Title: Macaca fascicularis Ubiquitin-conjugating enzyme E2 D3 (UBE2D3)

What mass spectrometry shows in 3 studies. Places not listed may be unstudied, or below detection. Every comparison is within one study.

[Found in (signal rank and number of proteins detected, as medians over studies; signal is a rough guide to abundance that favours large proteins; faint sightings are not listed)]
  liver | rank 800 of 4300 (1 study)
  spinal cord | rank 1900 of 5200 (1 study)
  cerebral cortex | rank 2900 of 5300 (1 study)

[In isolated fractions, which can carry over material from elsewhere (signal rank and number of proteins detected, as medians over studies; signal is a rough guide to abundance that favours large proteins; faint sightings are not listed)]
  cerebral cortex, synaptosomes | rank 660 of 7900 (1 study)